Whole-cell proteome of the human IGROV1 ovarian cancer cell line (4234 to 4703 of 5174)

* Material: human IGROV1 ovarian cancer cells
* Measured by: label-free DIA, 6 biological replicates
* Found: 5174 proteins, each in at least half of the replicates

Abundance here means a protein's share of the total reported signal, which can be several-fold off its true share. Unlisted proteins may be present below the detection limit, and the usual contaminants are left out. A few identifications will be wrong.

Symbol,Protein,Amount (ppm),Found in
TAF2,Transcription initiation factor TFIID subunit 2,13,6/6
USP24,Ubiquitin carboxyl-terminal hydrolase 24,13,6/6
POLE,DNA polymerase epsilon catalytic subunit A,13,6/6
COIL,Coilin,13,6/6
ACTR10,Actin-related protein 10,13,5/6
CHAF1A,Chromatin assembly factor 1 subunit A,13,6/6
SALL1,Sal-like protein 1,13,5/6
POM121C,Nuclear envelope pore membrane protein POM 121C,13,6/6
SLC39A4,Zinc transporter ZIP4,13,5/6
KRAS,GTPase KRas,13,6/6
ARMC6,Armadillo repeat-containing protein 6,13,6/6
RYBP,RING1 and YY1-binding protein,13,6/6
NUCKS1,Nuclear ubiquitous casein and cyclin-dependent kinase substrate 1,13,6/6
NDUFA6,NADH dehydrogenase [ubiquinone] 1 alpha subcomplex subunit 6,12,6/6
RNASEH2B,Ribonuclease H2 subunit B,12,6/6
TTC5,Tetratricopeptide repeat protein 5,12,5/6
CMAS,N-acylneuraminate cytidylyltransferase,12,6/6
PHF14,PHD finger protein 14,12,6/6
ALDH1L2,Mitochondrial 10-formyltetrahydrofolate dehydrogenase,12,6/6
UPF3B,Regulator of nonsense transcripts 3B,12,5/6
TAP1,Antigen peptide transporter 1,12,6/6
POLR3D,DNA-directed RNA polymerase III subunit RPC4,12,5/6
GTF2E1,General transcription factor IIE subunit 1,12,6/6
OSBPL11,Oxysterol-binding protein-related protein 11,12,6/6
SLC20A2,Sodium-dependent phosphate transporter 2,12,4/6
SORL1,Sortilin-related receptor,12,6/6
PGGT1B,Geranylgeranyl transferase type-1 subunit beta,12,4/6
SAP30,Histone deacetylase complex subunit SAP30,12,5/6
FAM118B,Protein FAM118B,12,5/6
AMIGO2,Amphoterin-induced protein 2,12,5/6
POMGNT2,"Protein O-linked-mannose beta-1,4-N-acetylglucosaminyltransferase 2",12,6/6
PXN,Paxillin,12,6/6
SLC33A1,Acetyl-coenzyme A transporter 1,12,6/6
PYGM,"Glycogen phosphorylase, muscle form",12,3/6
REXO4,RNA exonuclease 4,12,6/6
RNASEH2A,Ribonuclease H2 subunit A,12,6/6
ACBD6,Acyl-CoA-binding domain-containing protein 6,12,6/6
EGLN1,Egl nine homolog 1,12,6/6
TMEM209,Transmembrane protein 209,12,6/6
STING1,Stimulator of interferon genes protein,12,5/6
FOXK2,Forkhead box protein K2,12,4/6
RNF220,E3 ubiquitin-protein ligase RNF220,12,6/6
LACTB2,Endoribonuclease LACTB2,12,6/6
DDX31,ATP-dependent DNA helicase DDX31,12,6/6
HEXIM2,Protein HEXIM2,12,6/6
STX16,Syntaxin-16,12,4/6
COMMD9,COMM domain-containing protein 9,12,6/6
DNAJC1,DnaJ homolog subfamily C member 1,12,3/6
HEATR3,HEAT repeat-containing protein 3,12,6/6
ARHGAP10,Rho GTPase-activating protein 10,12,5/6
FUT8,"Alpha-(1,6)-fucosyltransferase",12,4/6
MRPS31,Small ribosomal subunit protein mS31,12,6/6
LGR4,Leucine-rich repeat-containing G-protein coupled receptor 4,12,5/6
RRP7A,Ribosomal RNA-processing protein 7 homolog A,12,6/6
S100A6,Protein S100-A6,12,6/6
RIPK1,Receptor-interacting serine/threonine-protein kinase 1,12,5/6
Mgu,Uroporphyrinogen-III synthase,12,6/6
ARVCF,Splicing regulator ARVCF,12,3/6
ZGPAT,Zinc finger CCCH-type with G patch domain-containing protein,12,6/6
ZC3H7A,Zinc finger CCCH domain-containing protein 7A,12,6/6
POLR2I,DNA-directed RNA polymerase II subunit RPB9,12,6/6
PRMT3,Protein arginine N-methyltransferase 3,12,5/6
NDUFS6,"NADH dehydrogenase [ubiquinone] iron-sulfur protein 6, mitochondrial",12,6/6
PDE6D,"Retinal rod rhodopsin-sensitive cGMP 3',5'-cyclic phosphodiesterase subunit delta",12,6/6
BCL7C,B-cell CLL/lymphoma 7 protein family member C,12,4/6
RAB29,Ras-related protein Rab-7L1,12,6/6
HAUS4,HAUS augmin-like complex subunit 4,12,6/6
SIRT2,NAD-dependent protein deacetylase sirtuin-2,12,6/6
RIOK1,Serine/threonine-protein kinase RIO1,12,6/6
ATP11A,Phospholipid-transporting ATPase IH,12,6/6
CDC42BPA,Serine/threonine-protein kinase MRCK alpha,12,6/6
SMAD3,Mothers against decapentaplegic homolog 3,12,6/6
RBP1,Retinol-binding protein 1,12,5/6
KIAA2013,Uncharacterized protein KIAA2013,12,6/6
LONP2,"Lon protease homolog 2, peroxisomal",12,6/6
YIPF5,Protein YIPF5,12,6/6
LGMN,Legumain,12,6/6
HUS1,Checkpoint protein HUS1,12,6/6
TMEM223,Transmembrane protein 223,12,5/6
LYRM4,LYR motif-containing protein 4,12,4/6
HPDL,4-hydroxyphenylpyruvate dioxygenase-like protein,12,6/6
SURF2,Surfeit locus protein 2,12,6/6
AVEN,Cell death regulator Aven,12,6/6
KIFC1,Kinesin-like protein KIFC1,12,6/6
GPR89A/GPR89B,Golgi pH regulator A,12,5/6
YPEL5,Protein yippee-like 5,12,6/6
CIAO2A,Cytosolic iron-sulfur assembly component 2A,12,6/6
HMOX1,Heme oxygenase 1,12,5/6
USP28,Ubiquitin carboxyl-terminal hydrolase 28,12,6/6
ARHGAP18,Rho GTPase-activating protein 18,12,5/6
GFM2,"Ribosome-releasing factor 2, mitochondrial",12,6/6
ECSIT,"Evolutionarily conserved signaling intermediate in Toll pathway, mitochondrial",12,5/6
FRA10AC1,Protein FRA10AC1,12,6/6
OAS3,2'-5'-oligoadenylate synthase 3,12,6/6
ALG6,"Dolichyl pyrophosphate Man9GlcNAc2 alpha-1,3-glucosyltransferase",12,6/6
IFRD1,Interferon-related developmental regulator 1,12,6/6
WDR55,WD repeat-containing protein 55,12,6/6
INTS2,Integrator complex subunit 2,12,6/6
ELOA,Elongin-A,12,6/6
TOLLIP,Toll-interacting protein,12,6/6
MRTFA,Myocardin-related transcription factor A,12,5/6
TAF6,Transcription initiation factor TFIID subunit 6,12,6/6
METTL26,Methyltransferase-like 26,12,6/6
ITSN2,Intersectin-2,12,6/6
PPFIA4/PPFIA1,Liprin-alpha-4,12,6/6
TRMT1L,tRNA (guanine(27)-N(2))-dimethyltransferase,12,6/6
CIP2A,Protein CIP2A,12,5/6
MTA1,Metastasis-associated protein MTA1,11,5/6
KHNYN,Protein KHNYN,11,5/6
OSBPL10,Oxysterol-binding protein-related protein 10,11,6/6
EHBP1,EH domain-binding protein 1,11,6/6
CBLL1,E3 ubiquitin-protein ligase Hakai,11,4/6
PRMT7,Protein arginine N-methyltransferase 7,11,5/6
RAD51AP1,RAD51-associated protein 1,11,6/6
STAG1,Cohesin subunit SA-1,11,6/6
POFUT2,GDP-fucose protein O-fucosyltransferase 2,11,4/6
B3GAT3,Galactosylgalactosylxylosylprotein 3-beta-glucuronosyltransferase 3,11,5/6
ARFGEF2,Brefeldin A-inhibited guanine nucleotide-exchange protein 2,11,6/6
SEPTIN6,Septin-6,11,6/6
TMEM259,Membralin,11,6/6
NSMCE3,Non-structural maintenance of chromosomes element 3 homolog,11,6/6
GTPBP10,GTP-binding protein 10,11,6/6
LSM1,U6 snRNA-associated Sm-like protein LSm1,11,6/6
NUDT14,Uridine diphosphate glucose pyrophosphatase NUDT14,11,5/6
FIBP,Acidic fibroblast growth factor intracellular-binding protein,11,5/6
SIPA1,Signal-induced proliferation-associated protein 1,11,6/6
EIF2B2,Translation initiation factor eIF2B subunit beta,11,6/6
SORCS2,VPS10 domain-containing receptor SorCS2,11,5/6
TARBP1,tRNA (guanosine(18)-2'-O)-methyltransferase TARBP1,11,6/6
ZNF512B,Zinc finger protein 512B,11,5/6
OXCT1,"Succinyl-CoA:3-ketoacid coenzyme A transferase 1, mitochondrial",11,6/6
TMCC3,Transmembrane and coiled-coil domain protein 3,11,5/6
MAGED1,Melanoma-associated antigen D1,11,6/6
VGLL4,Transcription cofactor vestigial-like protein 4,11,6/6
WWC1,Protein KIBRA,11,6/6
ZNF24,Zinc finger protein 24,11,6/6
ALG1,Chitobiosyldiphosphodolichol beta-mannosyltransferase,11,6/6
CHCHD4,Mitochondrial intermembrane space import and assembly protein 40,11,3/6
INTS4,Integrator complex subunit 4,11,6/6
WDR54,WD repeat-containing protein 54,11,5/6
TMED3,Transmembrane emp24 domain-containing protein 3,11,6/6
ULBP3,UL16-binding protein 3,11,4/6
HIRIP3,HIRA-interacting protein 3,11,5/6
MTSS2,Protein MTSS 2,11,6/6
RABEP2,Rab GTPase-binding effector protein 2,11,4/6
ATRX,Transcriptional regulator ATRX,11,6/6
DST,Dystonin,11,5/6
RNF126,E3 ubiquitin-protein ligase RNF126,11,5/6
NAB1,NGFI-A-binding protein 1,11,6/6
PGPEP1,Pyroglutamyl-peptidase 1,11,4/6
IL1RAP,Interleukin-1 receptor accessory protein,11,5/6
PCIF1,mRNA (2'-O-methyladenosine-N(6)-)-methyltransferase,11,6/6
CAMKMT,Calmodulin-lysine N-methyltransferase,11,6/6
KIDINS220,Kinase D-interacting substrate of 220 kDa,11,6/6
CKS2,Cyclin-dependent kinases regulatory subunit 2,11,6/6
CDCA8,Borealin,11,5/6
NOL8,Nucleolar protein 8,11,5/6
VTI1B,Vesicle transport through interaction with t-SNAREs homolog 1B,11,5/6
EIF1AD,Probable RNA-binding protein EIF1AD,11,6/6
SNX8,Sorting nexin-8,11,6/6
AP4M1,AP-4 complex subunit mu-1,11,5/6
RIF1,Telomere-associated protein RIF1,11,6/6
DCP1A,mRNA-decapping enzyme 1A,11,5/6
MALSU1,Mitochondrial assembly of ribosomal large subunit protein 1,11,6/6
IKBKB,Inhibitor of nuclear factor kappa-B kinase subunit beta,11,6/6
DCBLD2,"Discoidin, CUB and LCCL domain-containing protein 2",11,3/6
SEC61G,Protein transport protein Sec61 subunit gamma,11,6/6
AKAP9,A-kinase anchor protein 9,11,5/6
HEATR5B,HEAT repeat-containing protein 5B,11,6/6
LRRC8D,Volume-regulated anion channel subunit LRRC8D,11,5/6
COQ9,"Ubiquinone biosynthesis protein COQ9, mitochondrial",11,6/6
LAMC2,Laminin subunit gamma-2,11,4/6
PLAAT3,Phospholipase A and acyltransferase 3,11,6/6
TRMT61A,tRNA (adenine(58)-N(1))-methyltransferase catalytic subunit TRMT61A,11,6/6
ARHGEF16,Rho guanine nucleotide exchange factor 16,11,4/6
UPF2,Regulator of nonsense transcripts 2,11,6/6
PRMT6,Protein arginine N-methyltransferase 6,11,4/6
TAF5,Transcription initiation factor TFIID subunit 5,11,5/6
PAXBP1,PAX3- and PAX7-binding protein 1,10,6/6
PTDSS2,Phosphatidylserine synthase 2,10,5/6
CNOT7,CCR4-NOT transcription complex subunit 7,10,5/6
DOCK4,Dedicator of cytokinesis protein 4,10,3/6
OPHN1,Oligophrenin-1,10,5/6
PPP3R1,Calcineurin subunit B type 1,10,5/6
TLE3,Transducin-like enhancer protein 3,10,6/6
ARB2A,Cotranscriptional regulator ARB2A,10,5/6
MED29,Mediator of RNA polymerase II transcription subunit 29,10,6/6
MTG1,Mitochondrial ribosome-associated GTPase 1,10,6/6
CCDC14,Coiled-coil domain-containing protein 14,10,3/6
FPGS,"Folylpolyglutamate synthase, mitochondrial",10,4/6
NCDN,Neurochondrin,10,5/6
PITPNA,Phosphatidylinositol transfer protein alpha isoform,10,5/6
UBE2E2,Ubiquitin-conjugating enzyme E2 E2,10,6/6
MARS2,"Methionine--tRNA ligase, mitochondrial",10,6/6
BET1L,BET1-like protein,10,5/6
USP13,Ubiquitin carboxyl-terminal hydrolase 13,10,5/6
CD59,CD59 glycoprotein,10,6/6
TFIP11,Tuftelin-interacting protein 11,10,6/6
TDRKH,Tudor and KH domain-containing protein,10,5/6
HDHD2,Haloacid dehalogenase-like hydrolase domain-containing protein 2,10,6/6
RAB3GAP2,Rab3 GTPase-activating protein non-catalytic subunit,10,4/6
BET1,BET1 homolog,10,6/6
UGT8,2-hydroxyacylsphingosine 1-beta-galactosyltransferase,10,6/6
TBC1D22A,TBC1 domain family member 22A,10,6/6
REPS1,RalBP1-associated Eps domain-containing protein 1,10,6/6
FKBP15,FK506-binding protein 15,10,6/6
TAF4,Transcription initiation factor TFIID subunit 4,10,6/6
AGO3/AGO2/AGO1,Protein argonaute-3,10,6/6
MICAL2,[F-actin]-monooxygenase MICAL2,10,6/6
DTX3L,E3 ubiquitin-protein ligase DTX3L,10,5/6
SPINT1,Kunitz-type protease inhibitor 1,10,4/6
ATG4B,Cysteine protease ATG4B,10,6/6
MYCBP2,E3 ubiquitin-protein ligase MYCBP2,10,6/6
IPO11,Importin-11,10,6/6
DUS2,tRNA-dihydrouridine(20) synthase [NAD(P)+]-like,10,4/6
OSBPL2,Oxysterol-binding protein-related protein 2,10,6/6
CCDC59,Thyroid transcription factor 1-associated protein 26,10,5/6
TYW5,tRNA wybutosine-synthesizing protein 5,10,5/6
FAM117B,Protein FAM117B,10,6/6
ABRACL,Costars family protein ABRACL,10,6/6
CMTM6,CKLF-like MARVEL transmembrane domain-containing protein 6,10,6/6
ACADS,"Short-chain specific acyl-CoA dehydrogenase, mitochondrial",10,5/6
MYO5B,Unconventional myosin-Vb,10,6/6
CFAP298,Cilia- and flagella-associated protein 298,10,6/6
NAA40,N-alpha-acetyltransferase 40,9.9,6/6
PCDH1,Protocadherin-1,9.9,6/6
HPF1,Histone PARylation factor 1,9.9,6/6
KDM5C,Lysine-specific demethylase 5C,9.9,5/6
CEP43,Centrosomal protein 43,9.9,5/6
NAF1,H/ACA ribonucleoprotein complex non-core subunit NAF1,9.9,6/6
LRRFIP2,Leucine-rich repeat flightless-interacting protein 2,9.9,5/6
CETN2,Centrin-2,9.9,6/6
FABP3,"Fatty acid-binding protein, heart",9.9,6/6
SLC25A20,Mitochondrial carnitine/acylcarnitine carrier protein,9.9,3/6
NFXL1,NF-X1-type zinc finger protein NFXL1,9.9,6/6
LMO7,LIM domain only protein 7,9.9,4/6
CHMP2B,Charged multivesicular body protein 2b,9.8,3/6
DNAAF10,Dynein axonemal assembly factor 10,9.8,4/6
STIM1,Stromal interaction molecule 1,9.8,6/6
AXL,Tyrosine-protein kinase receptor UFO,9.8,4/6
ANAPC10,Anaphase-promoting complex subunit 10,9.8,5/6
ELP4,Elongator complex protein 4,9.8,6/6
RPAP1,RNA polymerase II-associated protein 1,9.7,5/6
ACP6,Lysophosphatidic acid phosphatase type 6,9.7,3/6
CMC2,COX assembly mitochondrial protein 2 homolog,9.7,3/6
EDEM3,ER degradation-enhancing alpha-mannosidase-like protein 3,9.7,6/6
L1RE1,LINE-1 retrotransposable element ORF1 protein,9.7,5/6
MAP1A,Microtubule-associated protein 1A,9.7,6/6
PSMG4,Proteasome assembly chaperone 4,9.7,6/6
PPP1R18,Phostensin,9.6,6/6
SAMD4A,Protein Smaug homolog 1,9.6,6/6
MAP7D1,MAP7 domain-containing protein 1,9.6,6/6
SH3BP1,SH3 domain-binding protein 1,9.6,4/6
DAGLB,Diacylglycerol lipase-beta,9.6,6/6
RBM19,Probable RNA-binding protein 19,9.6,6/6
RMND5A,E3 ubiquitin-protein transferase RMND5A,9.5,4/6
DNAH8,Dynein axonemal heavy chain 8,9.5,6/6
NHSL3,NHS-like protein 3,9.5,6/6
DHX34,Probable ATP-dependent RNA helicase DHX34,9.5,5/6
MRPL32,Large ribosomal subunit protein bL32m,9.5,6/6
PHKA2,"Phosphorylase b kinase regulatory subunit alpha, liver isoform",9.5,4/6
TOM1,Target of Myb1 membrane trafficking protein,9.5,6/6
TSC22D4,TSC22 domain family protein 4,9.4,6/6
PTPRK,Receptor-type tyrosine-protein phosphatase kappa,9.4,3/6
PADI2,Protein-arginine deiminase type-2,9.4,4/6
HECTD3,E3 ubiquitin-protein ligase HECTD3,9.4,6/6
AGFG2,Arf-GAP domain and FG repeat-containing protein 2,9.4,6/6
COX15,Heme A synthase COX15,9.4,3/6
INTS14,Integrator complex subunit 14,9.4,5/6
PALM2AKAP2,PALM2-AKAP2 fusion protein,9.4,5/6
CHD1,Chromodomain-helicase-DNA-binding protein 1,9.3,6/6
STXBP4,Syntaxin-binding protein 4,9.3,6/6
EIF2AK4,eIF-2-alpha kinase GCN2,9.3,5/6
KAT7,Histone acetyltransferase KAT7,9.3,6/6
WAC,WW domain-containing adapter protein with coiled-coil,9.3,6/6
CUL7,Cullin-7,9.3,6/6
NFKBIB,NF-kappa-B inhibitor beta,9.3,6/6
EPHB2,Ephrin type-B receptor 2,9.3,3/6
BAG4,BAG family molecular chaperone regulator 4,9.3,6/6
RHBDD1,Rhomboid-related protein 4,9.2,3/6
ZNF217,Zinc finger protein 217,9.2,6/6
RNGTT,mRNA-capping enzyme,9.2,6/6
TOM1L2,TOM1-like protein 2,9.2,4/6
DYNLT3,Dynein light chain Tctex-type 3,9.2,5/6
PHLDB2,Pleckstrin homology-like domain family B member 2,9.2,3/6
RHOF,Rho-related GTP-binding protein RhoF,9.2,4/6
TBC1D24,TBC1 domain family member 24,9.2,5/6
LDB1,LIM domain-binding protein 1,9.2,6/6
ISOC2,Isochorismatase domain-containing protein 2,9.1,6/6
BMI1,Polycomb complex protein BMI-1,9.1,6/6
CCDC86,Coiled-coil domain-containing protein 86,9,6/6
TDRD3,Tudor domain-containing protein 3,9,5/6
CDK5RAP1,Mitochondrial tRNA methylthiotransferase CDK5RAP1,9,6/6
TSSC4,U5 small nuclear ribonucleoprotein TSSC4,9,6/6
TMOD1,Tropomodulin-1,9,6/6
RAB8B,Ras-related protein Rab-8B,9,6/6
ZMYM4,Zinc finger MYM-type protein 4,9,6/6
ALS2,Alsin,9,4/6
RMND1,Required for meiotic nuclear division protein 1 homolog,9,6/6
UBASH3A,Ubiquitin-associated and SH3 domain-containing protein A,8.9,6/6
PTPN9,Tyrosine-protein phosphatase non-receptor type 9,8.9,4/6
PALD1,Paladin,8.9,5/6
ERBIN,Erbin,8.9,5/6
COMMD7,COMM domain-containing protein 7,8.9,6/6
COG6,Conserved oligomeric Golgi complex subunit 6,8.9,6/6
MPV17L2,Mpv17-like protein 2,8.9,4/6
DPP7,Dipeptidyl peptidase 2,8.8,5/6
CAV1,Caveolin-1,8.8,4/6
METTL2B/METTL2A,tRNA N(3)-cytidine methyltransferase METTL2B,8.8,4/6
RSRC2,Arginine/serine-rich coiled-coil protein 2,8.8,6/6
AURKB,Aurora kinase B,8.8,6/6
METTL16,RNA N(6)-adenosine-methyltransferase METTL16,8.8,6/6
NOG,Noggin,8.8,3/6
FHOD1,FH1/FH2 domain-containing protein 1,8.8,5/6
MAEA,E3 ubiquitin-protein transferase MAEA,8.8,6/6
SDE2,Splicing regulator SDE2,8.7,5/6
PTTG1/PTTG2,Securin,8.7,6/6
DPH2,2-(3-amino-3-carboxypropyl)histidine synthase subunit 2,8.7,6/6
GDAP2,Ganglioside-induced differentiation-associated protein 2,8.7,6/6
RFT1,Man(5)GlcNAc(2)-PP-dolichol translocation protein RFT1,8.7,6/6
SLMAP,Sarcolemmal membrane-associated protein,8.7,5/6
STK11IP,Serine/threonine-protein kinase 11-interacting protein,8.7,6/6
NHERF2,Na(+)/H(+) exchange regulatory cofactor NHE-RF2,8.7,6/6
CCNY,Cyclin-Y,8.7,6/6
AGAP3,"Arf-GAP with GTPase, ANK repeat and PH domain-containing protein 3",8.6,6/6
ELOVL1,Very long chain fatty acid elongase 1,8.6,6/6
CHID1,Chitinase domain-containing protein 1,8.6,3/6
CCDC102A,Coiled-coil domain-containing protein 102A,8.6,6/6
RBM5,RNA-binding protein 5,8.6,6/6
SKIC3,Superkiller complex protein 3,8.6,5/6
DCAF6,DDB1- and CUL4-associated factor 6,8.6,5/6
TMEM14C,Transmembrane protein 14C,8.6,5/6
MTMR10,Myotubularin-related protein 10,8.5,5/6
RNF14,E3 ubiquitin-protein ligase RNF14,8.5,5/6
TBPL1,TATA box-binding protein-like 1,8.5,6/6
DYRK1B,Dual specificity tyrosine-phosphorylation-regulated kinase 1B,8.5,6/6
DAP,Death-associated protein 1,8.5,5/6
ACTR5,Actin-related protein 5,8.5,6/6
PIK3R2,Phosphatidylinositol 3-kinase regulatory subunit beta,8.5,4/6
HERC2,E3 ubiquitin-protein ligase HERC2,8.5,5/6
PDLIM4,PDZ and LIM domain protein 4,8.5,3/6
WASHC1/WASH6P,WASH complex subunit 1,8.5,6/6
NOM1,Nucleolar MIF4G domain-containing protein 1,8.5,6/6
MED15,Mediator of RNA polymerase II transcription subunit 15,8.5,6/6
SLC67A1,Solute carrier family 67 member A1,8.5,5/6
URGCP,Up-regulator of cell proliferation,8.5,3/6
DUS1L,tRNA-dihydrouridine(16/17) synthase [NAD(P)(+)]-like,8.4,6/6
SLU7,Pre-mRNA-splicing factor SLU7,8.4,6/6
CDCA5,Sororin,8.4,5/6
RBM15B,Putative RNA-binding protein 15B,8.3,6/6
CASP4,Caspase-4,8.3,5/6
HGD,"Homogentisate 1,2-dioxygenase",8.3,6/6
CDK11A,Cyclin-dependent kinase 11A,8.3,6/6
B3GALT6,"Beta-1,3-galactosyltransferase 6",8.3,4/6
TBC1D10B,TBC1 domain family member 10B,8.3,6/6
WDR41,WD repeat-containing protein 41,8.3,6/6
DCTD,Deoxycytidylate deaminase,8.3,6/6
RTN2,Reticulon-2,8.2,5/6
PYGO2,Pygopus homolog 2,8.2,6/6
FHIP2A,FHF complex subunit HOOK interacting protein 2A,8.2,6/6
AFAP1L2,Actin filament-associated protein 1-like 2,8.2,6/6
BOD1L1,Biorientation of chromosomes in cell division protein 1-like 1,8.2,6/6
TMEM41A,Transmembrane protein 41A,8.2,6/6
HJURP,Holliday junction recognition protein,8.2,6/6
KDELR1,ER lumen protein-retaining receptor 1,8.1,5/6
SEMA6A,Semaphorin-6A,8.1,6/6
VIPAS39,Spermatogenesis-defective protein 39 homolog,8.1,6/6
C1orf226,Uncharacterized protein C1orf226,8.1,6/6
CDS2,Phosphatidate cytidylyltransferase 2,8.1,6/6
CWC22,Pre-mRNA-splicing factor CWC22 homolog,8.1,6/6
EPHB3/EPHB4,Ephrin type-B receptor 3,8.1,6/6
INPP5K,Inositol polyphosphate 5-phosphatase K,8,6/6
FNDC3A,Fibronectin type-III domain-containing protein 3A,8,6/6
SGPP1,Sphingosine-1-phosphate phosphatase 1,8,6/6
C1orf122,Uncharacterized protein C1orf122,8,6/6
TDP1,Tyrosyl-DNA phosphodiesterase 1,8,6/6
TONSL,Tonsoku-like protein,7.9,6/6
ATP11C,Phospholipid-transporting ATPase IG,7.9,6/6
PRORP,Mitochondrial ribonuclease P catalytic subunit,7.9,6/6
ATF7IP,Activating transcription factor 7-interacting protein 1,7.9,6/6
SLC39A6,Zinc transporter ZIP6,7.8,6/6
VPS33B,Vacuolar protein sorting-associated protein 33B,7.8,6/6
MYO5C/MYO5B/MYO5A,Unconventional myosin-Vc,7.8,6/6
NMNAT1,Nicotinamide/nicotinic acid mononucleotide adenylyltransferase 1,7.8,4/6
FPGT,Fucose-1-phosphate guanylyltransferase,7.8,5/6
SIRT5,"NAD-dependent protein deacylase sirtuin-5, mitochondrial",7.8,6/6
SCRN2,Secernin-2,7.8,6/6
MYO5A,Unconventional myosin-Va,7.8,4/6
ATP6V0A2,V-type proton ATPase 116 kDa subunit a 2,7.8,6/6
FCSK,L-fucose kinase,7.7,5/6
CHMP6,Charged multivesicular body protein 6,7.7,6/6
PLEKHO2,Pleckstrin homology domain-containing family O member 2,7.7,4/6
STK10,Serine/threonine-protein kinase 10,7.7,6/6
NADSYN1,Glutamine-dependent NAD(+) synthetase,7.7,6/6
TRIM26,Tripartite motif-containing protein 26,7.7,6/6
CRABP2,Cellular retinoic acid-binding protein 2,7.7,4/6
MTMR1,Phosphatidylinositol-3-phosphate phosphatase MTMR1,7.7,5/6
RNF2,E3 ubiquitin-protein ligase RING2,7.6,6/6
APAF1,Apoptotic protease-activating factor 1,7.6,6/6
SDF2,Stromal cell-derived factor 2,7.6,5/6
TOMM20,Mitochondrial import receptor subunit TOM20 homolog,7.6,5/6
SNIP1,Smad nuclear-interacting protein 1,7.6,6/6
EHHADH,Peroxisomal bifunctional enzyme,7.6,3/6
PTPRG,Receptor-type tyrosine-protein phosphatase gamma,7.6,5/6
BRD8,Bromodomain-containing protein 8,7.6,6/6
MORC3,MORC family CW-type zinc finger protein 3,7.5,6/6
RPS6KB2,Ribosomal protein S6 kinase beta-2,7.5,6/6
MKLN1,Muskelin,7.5,6/6
DNAJC21,DnaJ homolog subfamily C member 21,7.5,5/6
H6PD,GDH/6PGL endoplasmic bifunctional protein,7.5,6/6
CENPF,Centromere protein F,7.5,6/6
PPP1R3D,Protein phosphatase 1 regulatory subunit 3D,7.5,6/6
HAUS2,HAUS augmin-like complex subunit 2,7.4,6/6
MCCC1,"Methylcrotonoyl-CoA carboxylase subunit alpha, mitochondrial",7.4,5/6
ATAD2,ATPase family AAA domain-containing protein 2,7.4,5/6
TMA7,Translation machinery-associated protein 7,7.3,6/6
KIAA1217,Sickle tail protein homolog,7.3,3/6
KIN,DNA/RNA-binding protein KIN17,7.3,4/6
CLIC5,Chloride intracellular channel protein 5,7.3,3/6
POLR3A,DNA-directed RNA polymerase III subunit RPC1,7.3,4/6
LAMA2,Laminin subunit alpha-2,7.3,6/6
POM121,Nuclear envelope pore membrane protein POM 121,7.3,6/6
SGCE,Epsilon-sarcoglycan,7.3,3/6
TMEM245,Transmembrane protein 245,7.3,6/6
TIMMDC1,"Complex I assembly factor TIMMDC1, mitochondrial",7.3,6/6
SPOUT1,28S rRNA (uridine-N(3))-methyltransferase,7.3,4/6
CSPG4,Chondroitin sulfate proteoglycan 4,7.2,4/6
IKBKG,NF-kappa-B essential modulator,7.2,5/6
TUBGCP6,Gamma-tubulin complex component 6,7.2,5/6
TRIM11,E3 ubiquitin-protein ligase TRIM11,7.2,3/6
SMG9,Nonsense-mediated mRNA decay factor SMG9,7.2,6/6
UGGT2,UDP-glucose:glycoprotein glucosyltransferase 2,7.2,5/6
DGLUCY,"D-glutamate cyclase, mitochondrial",7.2,5/6
NF2,Merlin,7.1,6/6
BAG1,BAG family molecular chaperone regulator 1,7.1,4/6
EP400,E1A-binding protein p400,7.1,6/6
VPS50,Syndetin,7.1,6/6
CCDC97,Coiled-coil domain-containing protein 97,7.1,5/6
OTUD4,OTU domain-containing protein 4,7.1,6/6
SUOX,"Sulfite oxidase, mitochondrial",7.1,5/6
HELZ2,3'-5' exoribonuclease HELZ2,7.1,6/6
SPECC1,Cytospin-B,7.1,6/6
PTPRM,Receptor-type tyrosine-protein phosphatase mu,7.1,6/6
KANK1,KN motif and ankyrin repeat domain-containing protein 1,7,4/6
TSPYL1,Testis-specific Y-encoded-like protein 1,7,5/6
INTS7,Integrator complex subunit 7,7,6/6
CLCN7,H(+)/Cl(-) exchange transporter 7,7,4/6
FRMD8,FERM domain-containing protein 8,7,5/6
CBX4,E3 SUMO-protein ligase CBX4,7,6/6
GALNS,N-acetylgalactosamine-6-sulfatase,7,3/6
PFKFB3,"6-phosphofructo-2-kinase/fructose-2,6-bisphosphatase 3",6.9,5/6
CIZ1,Cip1-interacting zinc finger protein,6.9,6/6
RPP40,Ribonuclease P protein subunit p40,6.9,6/6
SORBS1,Sorbin and SH3 domain-containing protein 1,6.9,4/6
KLHL22,Kelch-like protein 22,6.9,6/6
GXYLT1,Glucoside xylosyltransferase 1,6.9,6/6
OCC1,Overexpressed in colon carcinoma 1 protein,6.8,5/6
EEF1AKMT2,EEF1A lysine methyltransferase 2,6.8,6/6
ASF1B,Histone chaperone ASF1B,6.8,6/6
GINS1,DNA replication complex GINS protein PSF1,6.8,6/6
EML1,Echinoderm microtubule-associated protein-like 1,6.8,3/6
JUND,Transcription factor JunD,6.8,5/6
GPR107,Protein GPR107,6.8,5/6
INTS5,Integrator complex subunit 5,6.8,6/6
TUT4,Terminal uridylyltransferase 4,6.8,5/6
CYP2S1,Cytochrome P450 2S1,6.8,4/6
PHLDA3,Pleckstrin homology-like domain family A member 3,6.7,6/6
WASHC4,WASH complex subunit 4,6.7,5/6
NHS,Actin remodeling regulator NHS,6.7,5/6
MAP3K7,Mitogen-activated protein kinase kinase kinase 7,6.7,5/6